Brain proteome of K3 tauopathy mice compared with wild-type mice

K3 mice carry a transgene that makes human Tau with the K369I mutation, which is linked to frontotemporal dementia, in neurons. They develop Tau pathology and neuronal dysfunction. Left brain hemispheres without cerebellum from vehicle-treated male K3 and wild-type mice were compared by TMT-labelled proteomics.

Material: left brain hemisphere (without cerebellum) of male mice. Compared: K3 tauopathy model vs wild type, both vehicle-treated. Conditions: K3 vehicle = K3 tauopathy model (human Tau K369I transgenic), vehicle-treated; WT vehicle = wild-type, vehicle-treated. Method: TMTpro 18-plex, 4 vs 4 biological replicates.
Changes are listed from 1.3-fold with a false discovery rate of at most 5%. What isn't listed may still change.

Of 6569 proteins tested, 10 were higher and 2 lower in “K3 vehicle” than in “WT vehicle”.

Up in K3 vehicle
{"gene": "Mapt", "accession": "P10637", "protein_name": "Microtubule-associated protein tau", "fold_change": "2.3×"}
{"gene": "IntS13", "accession": "Q8QZV7", "protein_name": "Integrator complex subunit 13", "fold_change": "1.6×"}
{"gene": "Dpysl3", "accession": "E9PWE8", "protein_name": "Dihydropyrimidinase-like 3", "fold_change": "1.4×"}
{"gene": "Tubb4a", "accession": "Q9D6F9", "protein_name": "Tubulin beta-4A chain", "fold_change": "1.3×"}
{"gene": "Lsp1", "accession": "P19973", "protein_name": "Lymphocyte-specific protein 1", "fold_change": "1.3×"}
{"gene": "Map3k9", "accession": "Q3U1V8", "protein_name": "Mitogen-activated protein kinase kinase kinase 9", "fold_change": "1.3×"}
{"gene": "Tubb2a", "accession": "Q7TMM9", "protein_name": "Tubulin beta-2A chain", "fold_change": "1.3×"}
{"gene": "Tuba4a", "accession": "P68368", "protein_name": "Tubulin alpha-4A chain", "fold_change": "1.3×"}
{"gene": "Tubb4b", "accession": "P68372", "protein_name": "Tubulin beta-4B chain", "fold_change": "1.3×"}
{"gene": "Tubb2b", "accession": "Q9CWF2", "protein_name": "Tubulin beta-2B chain", "fold_change": "1.3×"}

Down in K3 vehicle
{"gene": "Plcb1", "accession": "Q9Z1B3", "description": "1-phosphatidylinositol 4,5-bisphosphate phosphodiesterase beta-1", "fold_change": "1.7×"}
{"gene": "P2ry12", "accession": "Q9CPV9", "description": "P2Y purinoceptor 12", "fold_change": "1.3×"}

The rise in Tau most likely reflects transgenic human Tau detected through peptides it shares with mouse Tau. Several alpha and beta tubulins and the microtubule-regulating protein Dpysl3 are modestly higher, in line with a microtubule-binding protein being overexpressed. Lower levels of the microglial purinergic receptor P2ry12 and of phospholipase C beta 1 stand out among the few decreases.